**Adipogenic differentiation of human bone marrow stromal cells: proteome changes (rows 1–213 of 1282)**

Mesenchymal stromal cells from adult bone marrow were induced for 14 days toward adipocytes and compared with undifferentiated cells. The induction medium combined insulin, dexamethasone, IBMX and the PPARγ agonist rosiglitazone, which together activate the transcriptional program that builds lipid-storing fat cells. The undifferentiated cells were kept in standard growth medium. Whole-cell lysates were analysed by label-free data-independent mass spectrometry.

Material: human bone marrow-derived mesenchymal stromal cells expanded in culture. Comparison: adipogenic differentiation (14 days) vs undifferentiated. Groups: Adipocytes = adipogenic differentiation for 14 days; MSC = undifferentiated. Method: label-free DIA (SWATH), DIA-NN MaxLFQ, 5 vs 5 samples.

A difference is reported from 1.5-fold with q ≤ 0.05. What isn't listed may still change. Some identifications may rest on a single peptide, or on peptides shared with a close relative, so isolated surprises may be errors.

Of 3695 proteins compared, 690 were higher and 592 lower in “Adipocytes” than in “MSC”.

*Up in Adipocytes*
11-beta-hydroxysteroid dehydrogenase 1 (HSD11B1) [P28845]: 310x, 3/3 agree, q=5e-05; Amine oxidase [flavin-containing] A (MAOA) [P21397]: 45x, 3/3 agree, q=0.002; Glutathione hydrolase 5 proenzyme (GGT5) [P36269]: 30x, 5/5 agree, q=5e-05; Thiol S-methyltransferase TMT1A (TMT1A) [Q9H8H3]: 29x, 5/5 agree, q=3e-05; Delta(24)-sterol reductase (DHCR24) [Q15392]: 27x, 5/5 agree, q=0.0002; Glutamine synthetase (GLUL) [P15104]: 21x, 2/2 agree, q=0.003; Peptidyl-prolyl cis-trans isomerase FKBP5 (FKBP5) [Q13451]: 18x, 2/2 agree, q=0.004; Long-chain-fatty-acid--CoA ligase 1 (ACSL1) [P33121]: 18x, 5/5 agree, q=0.0007; Complement C1q tumor necrosis factor-related protein 1 (C1QTNF1) [Q9BXJ1]: 15x, 2/2 agree, q=0.005; Pentraxin-related protein PTX3 (PTX3) [P26022]: 13x, 4/5 agree, q=0.007.
Aldo-keto reductase family 1 member C2 (AKR1C2) [P52895]: 12x, 2/2 agree, q=0.006; Cartilage oligomeric matrix protein (COMP) [P49747]: 12x, 5/5 agree, q=0.0002; All-trans-retinol 13,14-reductase (RETSAT) [Q6NUM9]: 11x, 5/5 agree, q=0.0004; Versican core protein (VCAN) [P13611]: 11x, 5/5 agree, q=0.0001; Platelet glycoprotein 4 (CD36) [P16671]: 10x, 2/2 agree, q=0.003; Epoxide hydrolase 1 (EPHX1) [P07099]: 9.8x, 5/5 agree, q=5e-05; Coiled-coil domain-containing protein 83 (CCDC83) [Q8IWF9]: 9.8x, 2/2 agree, q=0.005; Laminin subunit beta-1 (LAMB1) [P07942]: 9.6x, 5/5 agree, q=0.0005; Neprilysin (MME) [P08473]: 9.6x, 4/4 agree, q=0.002; Prolargin (PRELP) [P51888]: 9.5x, 4/4 agree, q=0.003.
Ras-related protein Rap-2a (RAP2A) [P10114]: 8.9x, 3/3 agree, q=0.01; Sushi domain-containing protein 2 (SUSD2) [Q9UGT4]: 8.7x, 4/4 agree, q=0.004; Deoxynucleoside triphosphate triphosphohydrolase SAMHD1 (SAMHD1) [Q9Y3Z3]: 8.2x, 4/4 agree, q=0.001; Heat shock-related 70 kDa protein 2 (HSPA2) [P54652]: 7.6x, 5/5 agree, q=0.002; Aldehyde oxidase (AOX1) [Q06278]: 7.5x, 4/4 agree, q=0.007; Choline transporter-like protein 1 (SLC44A1) [Q8WWI5]: 7.5x, 5/5 agree, q=0.0002; Tenascin (TNC) [P24821]: 7.2x, 5/5 agree, q=0.0009; Alkaline phosphatase, tissue-nonspecific isozyme (ALPL) [P05186]: 7.1x, 4/4 agree, q=0.01; Mitochondrial amidoxime reducing component 2 (MTARC2) [Q969Z3]: 6.3x, 3/3 agree, q=0.004; Microsomal glutathione S-transferase 1 (MGST1) [P10620]: 6.2x, 4/4 agree, q=0.002.
Seipin (BSCL2) [Q96G97]: 6.2x, 5/5 agree, q=0.003; Malonyl-CoA decarboxylase, mitochondrial (MLYCD) [O95822]: 6.2x, 2/2 agree, q=0.03; Inositol 1,4,5-trisphosphate-gated calcium channel ITPR1 (ITPR1) [Q14643]: 6.1x, 3/3 agree, q=0.01; Collagen alpha-1(IV) chain (COL4A1) [P02462]: 6.1x, 5/5 agree, q=0.003; Phospholipid phosphatase 1 (PLPP1) [O14494]: 6.1x, 5/5 agree, q=0.0002; Neuropilin-2 (NRP2) [O60462]: 6x, 4/4 agree, q=0.005; Cytokine receptor-like factor 1 (CRLF1) [O75462]: 6x, 4/4 agree, q=0.003; Fatty acid synthase (FASN) [P49327]: 5.9x, 5/5 agree, q=0.002; Complement C3 (C3) [P01024]: 5.8x, 5/5 agree, q=0.003; Glypican-4 (GPC4) [O75487]: 5.8x, 5/5 agree, q=0.0006.
Insulin-like growth factor-binding protein 2 (IGFBP2) [P18065]: 5.8x, 2/2 agree, q=0.02; Short-chain specific acyl-CoA dehydrogenase, mitochondrial (ACADS) [P16219]: 5.6x, 5/5 agree, q=0.006; Cytochrome b5 (CYB5A) [P00167]: 5.5x, 5/5 agree, q=0.0009; Lipoamide acyltransferase component of branched-chain alpha-keto acid dehydrogenase complex, mitochondrial (DBT) [P11182]: 5.5x, 5/5 agree, q=0.0007; L-xylulose reductase (DCXR) [Q7Z4W1]: 5.3x, 5/5 agree, q=0.0003; Stearoyl-CoA desaturase 5 (SCD5) [Q86SK9]: 5.3x, 4/4 agree, q=0.004; Phosphatidylglycerophosphatase and protein-tyrosine phosphatase 1 (PTPMT1) [Q8WUK0]: 5.2x, 2/2 agree, q=0.03; Glutathione S-transferase theta-1 (GSTT1) [P30711]: 5.1x, 3/3 agree, q=0.03; Sterol 26-hydroxylase, mitochondrial (CYP27A1) [Q02318]: 5.1x, 4/4 agree, q=0.004; Aspartyl/asparaginyl beta-hydroxylase (ASPH) [Q12797]: 5.1x, 5/5 agree, q=0.0006.
Very-long-chain (3R)-3-hydroxyacyl-CoA dehydratase 2 (HACD2) [Q6Y1H2]: 5.1x, 5/5 agree, q=0.002; Collagen alpha-3(VI) chain (COL6A3) [P12111]: 5.1x, 5/5 agree, q=0.003; Propionyl-CoA carboxylase alpha chain, mitochondrial (PCCA) [P05165]: 5x, 5/5 agree, q=0.001; Complex III assembly factor LYRM7 (LYRM7) [Q5U5X0]: 5x, 3/3 agree, q=0.01; Surfeit locus protein 1 (SURF1) [Q15526]: 4.9x, 5/5 agree, q=0.003; Propionyl-CoA carboxylase beta chain, mitochondrial (PCCB) [P05166]: 4.9x, 5/5 agree, q=0.001; Aldo-keto reductase family 1 member D1 (AKR1D1) [P51857]: 4.8x, 3/3 agree, q=0.02; Pigment epithelium-derived factor (SERPINF1) [P36955]: 4.8x, 3/3 agree, q=0.02; 2-iminobutanoate/2-iminopropanoate deaminase (RIDA) [P52758]: 4.8x, 5/5 agree, q=0.009; Lanosterol 14-alpha demethylase (CYP51A1) [Q16850]: 4.7x, 5/5 agree, q=0.0006.
Mitochondrial chaperone BCS1 (BCS1L) [Q9Y276]: 4.6x, 5/5 agree, q=0.006; Transmembrane protein 245 (TMEM245) [Q9H330]: 4.5x, 5/5 agree, q=0.002; Alpha-aminoadipic semialdehyde synthase, mitochondrial (AASS) [Q9UDR5]: 4.5x, 5/5 agree, q=0.003; Calcium-independent phospholipase A2-gamma (PNPLA8) [Q9NP80]: 4.5x, 4/4 agree, q=0.004; Guanine nucleotide-binding protein G(I)/G(S)/G(O) subunit gamma-2 (GNG2) [P59768]: 4.5x, 4/4 agree, q=0.02; Electrogenic aspartate/glutamate antiporter SLC25A12, mitochondrial (SLC25A12) [O75746]: 4.5x, 5/5 agree, q=0.001; Dihydroorotate dehydrogenase (quinone), mitochondrial (DHODH) [Q02127]: 4.4x, 3/3 agree, q=0.01; NADH-ubiquinone oxidoreductase chain 4 (MT-ND4) [P03905]: 4.4x, 5/5 agree, q=0.002; Estradiol 17-beta-dehydrogenase 11 (HSD17B11) [Q8NBQ5]: 4.4x, 5/5 agree, q=0.002; Long-chain-fatty-acid--CoA ligase 4 (ACSL4) [O60488]: 4.4x, 5/5 agree, q=0.005.
Sushi repeat-containing protein SRPX (SRPX) [P78539]: 4.3x, 2/2 agree, q=0.04; Aldehyde dehydrogenase family 3 member A2 (ALDH3A2) [P51648]: 4.3x, 5/5 agree, q=0.003.

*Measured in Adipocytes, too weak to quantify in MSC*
Fatty acid-binding protein, adipocyte (FABP4) [P15090]: 5/5 replicates; Amine oxidase [copper-containing] 3 (AOC3) [Q16853]: 5/5 replicates; Stearoyl-CoA desaturase (SCD) [O00767]: 5/5 replicates; Carboxypeptidase M (CPM) [P14384]: 5/5 replicates; Perilipin-1 (PLIN1) [O60240]: 5/5 replicates; Adiponectin (ADIPOQ) [Q15848]: 4/5 replicates; Perilipin-4 (PLIN4) [Q96Q06]: 5/5 replicates; Peroxiredoxin-like 2A (PRXL2A) [Q9BRX8]: 5/5 replicates; All-trans-retinol dehydrogenase [NAD(+)] ADH1B (ADH1B) [P00325]: 5/5 replicates; Hormone-sensitive lipase (LIPE) [Q05469]: 4/5 replicates; Lipoprotein lipase (LPL) [P06858]: 5/5 replicates; Acetyl-CoA carboxylase 2 (ACACB) [O00763]: 4/5 replicates; Acyl-CoA (8-3)-desaturase (FADS1) [O60427]: 5/5 replicates; Gliomedin (GLDN) [Q6ZMI3]: 4/5 replicates; Coagulation factor X (F10) [P00742]: 4/5 replicates.
Mitochondrial potassium channel ATP-binding subunit (ABCB8) [Q9NUT2]: 5/5 replicates; Partitioning defective 3 homolog (PARD3) [Q8TEW0]: 5/5 replicates; Phosphoenolpyruvate carboxykinase, cytosolic [GTP] (PCK1) [P35558]: 4/5 replicates; Mitochondrial potassium channel (CCDC51) [Q96ER9]: 4/5 replicates; Peroxisomal membrane protein PEX16 (PEX16) [Q9Y5Y5]: 4/5 replicates; Serum amyloid A-1 protein (SAA1) [P0DJI8]: 4/5 replicates; Xylosyltransferase 1 (XYLT1) [Q86Y38]: 4/5 replicates; Peptidyl-tRNA hydrolase (PTRH1) [Q86Y79]: 4/5 replicates; Polyprenal reductase (SRD5A3) [Q9H8P0]: 4/5 replicates; Mitochondrial inner membrane m-AAA protease component paraplegin (SPG7) [Q9UQ90]: 4/5 replicates; Transmembrane protein 135 (TMEM135) [Q86UB9]: 4/5 replicates; HIG1 domain family member 1A, mitochondrial (HIGD1A) [Q9Y241]: 4/5 replicates; Uncharacterized protein FAM241A (FAM241A) [Q8N8J7]: 4/5 replicates; 3-oxoacyl-[acyl-carrier-protein] reductase (CBR4) [Q8N4T8]: 4/5 replicates; 3-keto-steroid reductase/17-beta-hydroxysteroid dehydrogenase 7 (HSD17B7) [P56937]: 4/5 replicates.
Zinc transporter 6 (SLC30A6) [Q6NXT4]: 5/5 replicates; Nucleotide sugar transporter SLC35B4 (SLC35B4) [Q969S0]: 5/5 replicates; Molybdenum cofactor biosynthesis protein 1 (MOCS1) [Q9NZB8]: 4/5 replicates; Translation factor GUF1, mitochondrial (GUF1) [Q8N442]: 4/5 replicates; Glycerol-3-phosphate acyltransferase 4 (GPAT4) [Q86UL3]: 4/5 replicates.

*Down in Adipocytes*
Stathmin (STMN1) [P16949]: 9.8x, 3/3 agree, q=0.006; Prolyl endopeptidase FAP (FAP) [Q12884]: 9.3x, 5/5 agree, q=0.0005; Insulin-like growth factor-binding protein 5 (IGFBP5) [P24593]: 9.2x, 5/5 agree, q=0.0001; Disabled homolog 2 (DAB2) [P98082]: 9.2x, 5/5 agree, q=0.0009; Proline-rich AKT1 substrate 1 (AKT1S1) [Q96B36]: 8.7x, 3/3 agree, q=0.01; Serine/threonine-protein kinase Nek7 (NEK7) [Q8TDX7]: 8.3x, 5/5 agree, q=0.0009; Ras-associated and pleckstrin homology domains-containing protein 1 (RAPH1) [Q70E73]: 8.1x, 4/4 agree, q=0.003; Asparagine synthetase [glutamine-hydrolyzing] (ASNS) [P08243]: 7.9x, 5/5 agree, q=0.0002; CAP-Gly domain-containing linker protein 1 (CLIP1) [P30622]: 7.9x, 3/3 agree, q=0.004; Immunoglobulin-binding protein 1 (IGBP1) [P78318]: 7.5x, 2/2 agree, q=0.04; Dihydropyrimidinase-related protein 3 (DPYSL3) [Q14195]: 7.4x, 5/5 agree, q=0.0009; 5-hydroxymethyl-dUMP N-hydrolase (DNPH1) [O43598]: 7.3x, 3/3 agree, q=0.007; Cell migration-inducing and hyaluronan-binding protein (CEMIP) [Q8WUJ3]: 7.3x, 3/3 agree, q=0.01; Neogenin (NEO1) [Q92859]: 7.1x, 2/2 agree, q=0.03; Migration and invasion enhancer 1 (MIEN1) [Q9BRT3]: 7x, 2/2 agree, q=0.04; Centrosomal protein of 170 kDa (CEP170) [Q5SW79]: 7x, 4/4 agree, q=0.004; Urea transporter 1 (SLC14A1) [Q13336]: 6.8x, 2/2 agree, q=0.01; Tryptophan--tRNA ligase, cytoplasmic (WARS1) [P23381]: 6.8x, 5/5 agree, q=0.0003; Optineurin (OPTN) [Q96CV9]: 6.7x, 4/4 agree, q=0.005; Rab GTPase-binding effector protein 2 (RABEP2) [Q9H5N1]: 6.5x, 2/2 agree, q=0.02; Branched-chain-amino-acid aminotransferase, cytosolic (BCAT1) [P54687]: 6.3x, 4/4 agree, q=0.01; Cysteine-rich protein 2 (CRIP2) [P52943]: 6.3x, 5/5 agree, q=0.001; Prefoldin subunit 4 (PFDN4) [Q9NQP4]: 6.2x, 4/4 agree, q=0.004; Protein FAM50B (FAM50B) [Q9Y247]: 6.2x, 2/2 agree, q=0.03; Pleckstrin homology-like domain family B member 2 (PHLDB2) [Q86SQ0]: 5.7x, 2/2 agree, q=0.02; Phosphatidylinositol transfer protein alpha isoform (PITPNA) [Q00169]: 5.5x, 4/4 agree, q=0.02; Serine protease HTRA3 (HTRA3) [P83110]: 5.5x, 2/2 agree, q=0.01.
Protein Niban 1 (NIBAN1) [Q9BZQ8]: 5.4x, 4/5 agree, q=0.007; Dual specificity calcium/calmodulin-dependent 3',5'-cyclic nucleotide phosphodiesterase 1C (PDE1C) [Q14123]: 5.3x, 2/2 agree, q=0.02; PDZ and LIM domain protein 2 (PDLIM2) [Q96JY6]: 5.3x, 5/5 agree, q=0.005; Actin-binding protein WASF2 (WASF2) [Q9Y6W5]: 5.1x, 4/4 agree, q=0.004; Basal cell adhesion molecule (BCAM) [P50895]: 5.1x, 2/2 agree, q=0.02; Microtubule-associated protein 4 (MAP4) [P27816]: 5x, 5/5 agree, q=0.001; Calpastatin (CAST) [P20810]: 4.9x, 4/4 agree, q=0.02; Importin-4 (IPO4) [Q8TEX9]: 4.9x, 3/3 agree, q=0.04; Keratin, type I cytoskeletal 19 (KRT19) [P08727]: 4.8x, 4/4 agree, q=0.002; A-kinase anchor protein 12 (AKAP12) [Q02952]: 4.8x, 5/5 agree, q=0.002; Calponin-1 (CNN1) [P51911]: 4.6x, 3/3 agree, q=0.003; Integrin alpha-3 (ITGA3) [P26006]: 4.6x, 3/3 agree, q=0.004; Transcription factor p65 (RELA) [Q04206]: 4.6x, 4/4 agree, q=0.004; Actin filament-associated protein 1 (AFAP1) [Q8N556]: 4.5x, 5/5 agree, q=0.003; Hepatoma-derived growth factor (HDGF) [P51858]: 4.5x, 5/5 agree, q=0.003; Ubiquilin-1 (UBQLN1) [Q9UMX0]: 4.5x, 5/5 agree, q=0.004; FERM domain-containing protein 6 (FRMD6) [Q96NE9]: 4.5x, 4/4 agree, q=0.009; Four and a half LIM domains protein 2 (FHL2) [Q14192]: 4.5x, 5/5 agree, q=0.0009; Lysyl oxidase homolog 1 (LOXL1) [Q08397]: 4.5x, 4/4 agree, q=0.02; Large neutral amino acids transporter small subunit 1 (SLC7A5) [Q01650]: 4.5x, 5/5 agree, q=0.002; Ezrin (EZR) [P15311]: 4.4x, 5/5 agree, q=0.0009; Signal transducer and activator of transcription 1-alpha/beta (STAT1) [P42224]: 4.4x, 5/5 agree, q=0.002; UPF0696 protein C11orf68 (C11orf68) [Q9H3H3]: 4.4x, 5/5 agree, q=0.001; Thioredoxin-interacting protein (TXNIP) [Q9H3M7]: 4.3x, 4/4 agree, q=0.005; LIM and cysteine-rich domains protein 1 (LMCD1) [Q9NZU5]: 4.3x, 4/5 agree, q=0.01; THUMP domain-containing protein 1 (THUMPD1) [Q9NXG2]: 4.3x, 4/4 agree, q=0.006; Glucosamine-6-phosphate deaminase 2 (GNPDA2) [Q8TDQ7]: 4.3x, 4/4 agree, q=0.006.
NSFL1 cofactor p47 (NSFL1C) [Q9UNZ2]: 4.2x, 5/5 agree, q=0.002; Tissue alpha-L-fucosidase (FUCA1) [P04066]: 4.2x, 5/5 agree, q=0.003; Serine/threonine-protein phosphatase 5 (PPP5C) [P53041]: 4.2x, 3/3 agree, q=0.02; Schlafen family member 5 (SLFN5) [Q08AF3]: 4.2x, 5/5 agree, q=0.007; Metalloreductase STEAP3 (STEAP3) [Q658P3]: 4.2x, 3/3 agree, q=0.007; Prefoldin subunit 3 (VBP1) [P61758]: 4.2x, 5/5 agree, q=0.003; RNA-binding protein 3 (RBM3) [P98179]: 4.2x, 5/5 agree, q=0.001; Septin-8 (SEPTIN8) [Q92599]: 4.2x, 4/4 agree, q=0.01; Paraneoplastic antigen Ma2 (PNMA2) [Q9UL42]: 4.2x, 2/2 agree, q=0.03; EH domain-binding protein 1 (EHBP1) [Q8NDI1]: 4.1x, 3/3 agree, q=0.02; Pleckstrin homology domain-containing family O member 2 (PLEKHO2) [Q8TD55]: 4.1x, 5/5 agree, q=0.006; N(4)-(beta-N-acetylglucosaminyl)-L-asparaginase (AGA) [P20933]: 4x, 5/5 agree, q=0.002; Protein AHNAK2 (AHNAK2) [Q8IVF2]: 4x, 5/5 agree, q=0.006; Fibroblast growth factor 2 (FGF2) [P09038]: 4x, 5/5 agree, q=0.003; Protein phosphatase 1A (PPM1A) [P35813]: 4x, 2/2 agree, q=0.03; D-3-phosphoglycerate dehydrogenase (PHGDH) [O43175]: 4x, 5/5 agree, q=0.0009; Astrocytic phosphoprotein PEA-15 (PEA15) [Q15121]: 4x, 5/5 agree, q=0.005.

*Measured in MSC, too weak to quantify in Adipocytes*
Retinoic acid-induced protein 3 (GPRC5A) [Q8NFJ5]: 5/5 replicates; Tumor protein D53 (TPD52L1) [Q16890]: 5/5 replicates; Tumor necrosis factor receptor superfamily member 19L (RELT) [Q969Z4]: 4/5 replicates; Intercellular adhesion molecule 1 (ICAM1) [P05362]: 4/5 replicates; cGMP-specific 3',5'-cyclic phosphodiesterase (PDE5A) [O76074]: 5/5 replicates; SH2 domain-containing protein 4A (SH2D4A) [Q9H788]: 5/5 replicates; Oxysterol-binding protein-related protein 3 (OSBPL3) [Q9H4L5]: 4/5 replicates; EKC/KEOPS complex subunit TP53RK (TP53RK) [Q96S44]: 4/5 replicates; Phosphatidylinositol 5-phosphate 4-kinase type-2 beta (PIP4K2B) [P78356]: 4/5 replicates; Active breakpoint cluster region-related protein (ABR) [Q12979]: 5/5 replicates; Charged multivesicular body protein 2b (CHMP2B) [Q9UQN3]: 4/5 replicates.
Serine/threonine-protein kinase 10 (STK10) [O94804]: 4/5 replicates; Actin-binding LIM protein 1 (ABLIM1) [O14639]: 4/5 replicates; Endophilin-B2 (SH3GLB2) [Q9NR46]: 5/5 replicates; TBC1 domain family member 2A (TBC1D2) [Q9BYX2]: 5/5 replicates; Cdc42 effector protein 2 (CDC42EP2) [O14613]: 4/5 replicates; RAB11-binding protein RELCH (RELCH) [Q9P260]: 5/5 replicates; Sodium bicarbonate cotransporter 3 (SLC4A7) [Q9Y6M7]: 4/5 replicates; Heterogeneous nuclear ribonucleoprotein L-like (HNRNPLL) [Q8WVV9]: 5/5 replicates; Multifunctional methyltransferase subunit TRM112-like protein (TRMT112) [Q9UI30]: 4/5 replicates; Mitogen-activated protein kinase kinase kinase 20 (MAP3K20) [Q9NYL2]: 4/5 replicates; DnaJ homolog subfamily B member 6 (DNAJB6) [O75190]: 5/5 replicates.
Leucine carboxyl methyltransferase 1 (LCMT1) [Q9UIC8]: 4/5 replicates; Prothymosin alpha (PTMA) [P06454]: 4/5 replicates; Tyrosine-protein phosphatase non-receptor type 12 (PTPN12) [Q05209]: 4/5 replicates; E3 ubiquitin-protein ligase TRIM47 (TRIM47) [Q96LD4]: 4/5 replicates; Cytosolic Fe-S cluster assembly factor NUBP1 (NUBP1) [P53384]: 4/5 replicates; tRNA (guanine(26)-N(2))-dimethyltransferase (TRMT1) [Q9NXH9]: 4/5 replicates; N-myc-interactor (NMI) [Q13287]: 4/5 replicates; Serine/threonine-protein phosphatase 2A catalytic subunit beta isoform (PPP2CB) [P62714]: 4/5 replicates; Coiled-coil domain-containing protein 9 (CCDC9) [Q9Y3X0]: 5/5 replicates; Tyrosine-protein phosphatase non-receptor type 14 (PTPN14) [Q15678]: 4/5 replicates; COMM domain-containing protein 9 (COMMD9) [Q9P000]: 4/5 replicates.
Sorting nexin-21 (SNX21) [Q969T3]: 5/5 replicates; Ubiquitin/ISG15-conjugating enzyme E2 L6 (UBE2L6) [O14933]: 4/5 replicates.

Hallmark adipocyte proteins were detected only after induction, including FABP4, perilipins 1 and 4, adiponectin, hormone-sensitive lipase, lipoprotein lipase, SCD and ACACB, alongside a strong rise in CD36 and ACSL1. Several of the largest increases, such as HSD11B1, FKBP5, GLUL and ALPL, are classic glucocorticoid-responsive genes and likely reflect dexamethasone in the induction medium as well as differentiation. Adipogenic induction is rarely complete, so the treated cultures are a mixture of differentiated and undifferentiated cells.